Interferon regulatory factor 2 binding protein 1 (Irf2bp1), Rattus norvegicus [D4AAZ8]

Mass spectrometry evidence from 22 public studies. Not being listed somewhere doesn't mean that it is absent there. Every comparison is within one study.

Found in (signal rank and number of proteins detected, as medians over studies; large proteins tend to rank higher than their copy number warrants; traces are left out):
INS-1E cells — rank 1800 of 10000 (1 study)
cerebellum molecular layer — rank 2000 of 5100 (1 study)
heart primordium — rank 2600 of 7200 (1 study)
cultured neuronal cells — rank 2600 of 6300 (1 study)
thymus — rank 2200 of 3800 (1 study)
primitive heart tube — rank 3000 of 7100 (1 study)
INS-1 cells — rank 2600 of 5000 (1 study)
astrocytes — rank 2200 of 3700 (1 study)
cerebellar white matter — rank 2700 of 4900 (1 study)
PC12 cells — rank 2500 of 3900 (1 study)
cortical neurons — rank 2900 of 4700 (1 study)
neurointermediate lobe of pituitary — rank 3700 of 7400 (2 studies, 3200 to 4200)
right atrium — rank 3400 of 5700 (1 study)
left atrium — rank 3400 of 5600 (1 study)
spinal cord — rank 4200 of 7100 (1 study)
bone marrow mesenchymal stromal cells — rank 4400 of 7300 (1 study)
heart — rank 4200 of 6500 (2 studies, 4100 to 4300)
hippocampus — rank 4700 of 7300 (2 studies, 3600 to 5900)

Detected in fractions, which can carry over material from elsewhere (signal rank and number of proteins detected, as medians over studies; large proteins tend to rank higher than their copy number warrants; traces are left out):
INS-1E cells, membranes — rank 1100 of 9300 (1 study)
INS-1E cells, nucleus — rank 2000 of 9300 (1 study)

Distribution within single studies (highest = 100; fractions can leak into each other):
fractions of INS-1E cells: membranes 100, whole 61, nucleus 60, cytoplasm 20

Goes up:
membrane-enriched fraction of rat L6 myoblast cell line differentiated into myotubes | 3 days of differentiation vs undifferentiated myoblasts | 1.4-fold (n=3)
membrane-enriched fraction of rat L6 myoblast cell line differentiated into myotubes | 7-day myotubes vs undifferentiated myoblasts | 1.5-fold (n=3)

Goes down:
angiotumoroids of primary rat breast tumor cells co-cultured with adipose-derived microvascular fragments in low-attachment culture vs spheroids of rat adipose-derived microvascular fragments grown in low-attachment culture | angiotumoroid (tumor cells plus microvascular fragments) vs microvascular fragment spheroid | 1.5-fold (n=4)

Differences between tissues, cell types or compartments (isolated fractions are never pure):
Rattus norvegicus INS-1E cells | cytoplasm vs total lysate | 3.3-fold lower (n=3)
heart tissue of rats | left atrium vs left ventricle | 1.8-fold higher (n=3)

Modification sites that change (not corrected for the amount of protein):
S384 phosphorylation (D4AAZ8): differentiated rat L6 myotubes | hyperosmotic stress vs untreated | 1.8-fold lower (n=3)
S436 phosphorylation (D4AAZ8): differentiated rat L6 myotubes | hyperosmotic stress vs untreated | 1.7-fold higher (n=3)
S453 phosphorylation (D4AAZ8): kidney of Wistar rats | cyclosporine A (3 days) vs saline vehicle | 1.7-fold higher (n=4)
S66 phosphorylation (D4AAZ8): kidney of Wistar rats | cyclosporine A (3 days) vs saline vehicle | 1.6-fold higher (n=4)
S66 phosphorylation (D4AAZ8): differentiated rat L6 myotubes | thapsigargin vs untreated | 1.6-fold lower (n=4)